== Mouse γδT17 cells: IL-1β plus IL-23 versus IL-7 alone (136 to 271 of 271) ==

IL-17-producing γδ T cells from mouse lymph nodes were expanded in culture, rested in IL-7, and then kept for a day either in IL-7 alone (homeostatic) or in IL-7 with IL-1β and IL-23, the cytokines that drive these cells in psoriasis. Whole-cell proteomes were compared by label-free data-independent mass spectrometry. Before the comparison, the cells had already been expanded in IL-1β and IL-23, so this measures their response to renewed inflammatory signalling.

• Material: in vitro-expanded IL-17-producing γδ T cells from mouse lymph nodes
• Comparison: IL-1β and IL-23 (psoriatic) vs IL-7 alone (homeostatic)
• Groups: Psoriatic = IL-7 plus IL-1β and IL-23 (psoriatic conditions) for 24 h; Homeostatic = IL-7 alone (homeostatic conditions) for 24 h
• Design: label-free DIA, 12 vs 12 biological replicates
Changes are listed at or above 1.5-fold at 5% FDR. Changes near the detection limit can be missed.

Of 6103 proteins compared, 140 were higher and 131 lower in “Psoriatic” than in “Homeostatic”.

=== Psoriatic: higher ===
• Znrd2 – Protein ZNRD2; 1.8×
• Map1lc3b – Microtubule-associated protein 1 light chain 3 beta; 1.8×
• Sipa1l1 – Signal-induced proliferation-associated 1-like protein 1; 1.8×
• Tnfrsf9 – Tumor necrosis factor receptor superfamily member 9; 1.8×
• Timm17a – Mitochondrial import inner membrane translocase subunit Tim17-A; 1.8×
• Nfkb2 – Nuclear factor NF-kappa-B p100 subunit; 1.8×
• Arhgap6 – Rho GTPase-activating protein 6; 1.8×
• Shq1 – Protein SHQ1 homolog; 1.7×
• Cd93 – Complement component C1q receptor; 1.7×
• Sh3pxd2b – SH3 and PX domain-containing protein 2B; 1.7×
• Lyar – Cell growth-regulating nucleolar protein; 1.7×
• Llph – Protein LLP homolog; 1.7×
• Gbp6 – Guanylate-binding protein 6; 1.7×
• Stat5a – Signal transducer and activator of transcription 5A; 1.7×
• Parp9 – Protein mono-ADP-ribosyltransferase PARP9; 1.7×
• Emb – Embigin; 1.7×
• Cmss1 – Protein CMSS1; 1.7×
• Hmox1 – Heme oxygenase 1; 1.7×
• Nsa2 – Ribosome biogenesis protein NSA2 homolog; 1.7×
• Larp4 – La-related protein 4; 1.7×
• Ftsj3 – pre-rRNA 2'-O-ribose RNA methyltransferase FTSJ3; 1.6×
• Rrad – GTP-binding protein RAD; 1.6×
• Sdc4 – Syndecan-4; 1.6×
• Tnfaip3 – Tumor necrosis factor alpha-induced protein 3; 1.6×
• Plxnd1 – Plexin-D1; 1.6×
• Pomp – Proteasome maturation protein; 1.6×
• Edf1 – Endothelial differentiation-related factor 1; 1.6×
• Retreg1 – Reticulophagy regulator 1; 1.6×
• Srfbp1 – Serum response factor-binding protein 1; 1.6×
• Rrbp1 – Ribosome-binding protein 1; 1.6×
• Fgl2 – Fibroleukin; 1.6×
• Prrc2b – Protein PRRC2B; 1.6×
• Znf593 – Zinc finger protein 593; 1.6×
• Relb – Transcription factor RelB; 1.6×
• Ccdc137 – Coiled-coil domain-containing protein 137; 1.6×
• Jund – Transcription factor JunD; 1.6×
• Jak3 – Tyrosine-protein kinase JAK3; 1.6×
• Ern1 – Serine/threonine-protein kinase/endoribonuclease IRE1; 1.6×
• Txn2 – Thioredoxin, mitochondrial; 1.6×
• Sqstm1 – Sequestosome-1; 1.6×
• Mrto4 – mRNA turnover protein 4 homolog; 1.6×
• Cpd – Carboxypeptidase D; 1.6×
• Nat9 – Alpha/beta-tubulin-N-acetyltransferase 9; 1.6×
• Sfn – 14-3-3 protein sigma; 1.6×
• Rpl22l1 – Ribosomal protein eL22-like 1; 1.6×
• Etv6 – Transcription factor ETV6; 1.6×
• Pak1ip1 – p21-activated protein kinase-interacting protein 1; 1.6×
• Secisbp2l – Selenocysteine insertion sequence-binding protein 2-like; 1.6×
• Rnf181 – E3 ubiquitin-protein ligase RNF181; 1.6×
• Mea1 – Male-enhanced antigen 1; 1.5×
• Ddx24 – ATP-dependent RNA helicase DDX24; 1.5×
• H2-T23 – H-2 class I histocompatibility antigen, D-37 alpha chain; 1.5×
• Npm1 – Nucleophosmin; 1.5×
• Gpatch4 – G patch domain-containing protein 4; 1.5×
• Srpra – Signal recognition particle receptor subunit alpha; 1.5×
• Gvin1 – Interferon-induced very large GTPase 1; 1.5×
• Larp1 – La-related protein 1; 1.5×
• Entpd7 – Ectonucleoside triphosphate diphosphohydrolase 7; 1.5×
• Nifk – MKI67 FHA domain-interacting nucleolar phosphoprotein; 1.5×
• Nop53 – Ribosome biogenesis protein NOP53; 1.5×
• Ldlr – Low-density lipoprotein receptor; 1.5×
• Slx9 – Ribosome biogenesis protein SLX9 homolog; 1.5×
• Chchd4 – Mitochondrial intermembrane space import and assembly protein 40; 1.5×
• Nop2 – 28S rRNA (cytosine-C(5))-methyltransferase; 1.5×
• Caprin1 – Caprin-1; 1.5×
• Cdkn2b – Cyclin-dependent kinase 4 inhibitor B; 1.5×
• Wdfy1 – WD repeat and FYVE domain-containing protein 1; 1.5×
• Heatr3 – HEAT repeat-containing protein 3; 1.5×
• Mphosph10 – U3 small nucleolar ribonucleoprotein protein MPP10; 1.5×
• Atf6 – Cyclic AMP-dependent transcription factor ATF-6 alpha; 1.5×
• Bnip3 – BCL2/adenovirus E1B 19 kDa protein-interacting protein 3; 1.5×
• Kmt2a – Histone-lysine N-methyltransferase 2A; 1.5×

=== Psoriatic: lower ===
• Sptan1 – Spectrin alpha chain, non-erythrocytic 1; 1.6×
• Sptbn1 – Spectrin beta chain, non-erythrocytic 1; 1.6×
• Sit1 – Signaling threshold-regulating transmembrane adapter 1; 1.6×
• Socs2 – Suppressor of cytokine signaling 2; 1.6×
• Mis12 – Protein MIS12 homolog; 1.6×
• Eeig1 – Early estrogen-induced gene 1 protein; 1.6×
• Cdca8 – Borealin; 1.6×
• Vps37b – Vacuolar protein sorting-associated protein 37B; 1.6×
• Iqce – IQ domain-containing protein E; 1.6×
• Tspan14 – Tetraspanin-14; 1.6×
• Evl – Ena/VASP-like protein; 1.6×
• Rell1 – RELT-like protein 1; 1.6×
• Ifi30 – Gamma-interferon-inducible lysosomal thiol reductase; 1.6×
• Bard1 – BRCA1-associated RING domain protein 1; 1.6×
• Aurkb – Aurora kinase B; 1.6×
• Osbpl3 – Oxysterol-binding protein-related protein 3; 1.6×
• Birc5 – Baculoviral IAP repeat-containing protein 5; 1.6×
• Nuf2 – Kinetochore protein Nuf2; 1.6×
• Kif11 – Kinesin-like protein KIF11; 1.6×
• Elf2 – ETS-related transcription factor Elf-2; 1.6×
• Sytl1 – Synaptotagmin-like protein 1; 1.6×
• Dck – Deoxycytidine kinase; 1.6×
• Naaa – N-acylethanolamine-hydrolyzing acid amidase; 1.6×
• Tcf19 – Transcription factor 19-like protein; 1.6×
• Ifngr1 – Interferon gamma receptor 1; 1.6×
• Sgo2a – Shugoshin 2A; 1.6×
• Tmc8 – Transmembrane channel-like protein 8; 1.6×
• Abcg3 – ATP-binding cassette sub-family G member 3; 1.6×
• Rad51ap1 – RAD51-associated protein 1; 1.6×
• Tiam1 – Rho guanine nucleotide exchange factor TIAM1; 1.6×
• Rcbtb2 – RCC1 and BTB domain-containing protein 2; 1.6×
• Ppm1h – Protein phosphatase 1H; 1.6×
• Cd226 – CD226 antigen; 1.6×
• Tpx2 – Targeting protein for Xklp2; 1.6×
• Terf1 – Telomeric repeat-binding factor 1; 1.6×
• Lig1 – DNA ligase 1; 1.6×
• Ccna2 – Cyclin-A2; 1.6×
• Mbp – Myelin basic protein; 1.6×
• Phf2 – Lysine-specific demethylase PHF2; 1.6×
• Ncaph2 – Condensin-2 complex subunit H2; 1.6×
• Ablim1 – Actin-binding LIM protein 1; 1.6×
• Tnip2 – TNFAIP3-interacting protein 2; 1.6×
• Btd – Biotinidase; 1.5×
• Racgap1 – Rac GTPase-activating protein 1; 1.5×
• Kif20a – Kinesin-like protein KIF20A; 1.5×
• Anln – Anillin; 1.5×
• Tbc1d10c – Carabin; 1.5×
• Rrm2 – Ribonucleoside-diphosphate reductase subunit M2; 1.5×
• Rorc – Nuclear receptor ROR-gamma; 1.5×
• Atad2 – ATPase family AAA domain-containing protein 2; 1.5×
• Anxa1 – Annexin A1; 1.5×
• Irak4 – Interleukin-1 receptor-associated kinase 4; 1.5×
• Kmt2e – Inactive histone-lysine N-methyltransferase 2E; 1.5×
• Accs – 1-aminocyclopropane-1-carboxylate synthase-like protein 1; 1.5×
• Kbtbd11 – Kelch repeat and BTB domain-containing protein 11; 1.5×
• Ndc80 – Kinetochore protein NDC80 homolog; 1.5×
• Spc25 – Kinetochore protein Spc25; 1.5×
• Jaml – Junctional adhesion molecule-like; 1.5×
• Spag5 – Sperm-associated antigen 5; 1.5×
• Cgas – Cyclic GMP-AMP synthase; 1.5×
• Ly9 – T-lymphocyte surface antigen Ly-9; 1.5×
• Sla – Src-like-adapter; 1.5×
• Fam111a – Serine protease FAM111A; 1.5×
• Uhrf1 – E3 ubiquitin-protein ligase UHRF1; 1.5×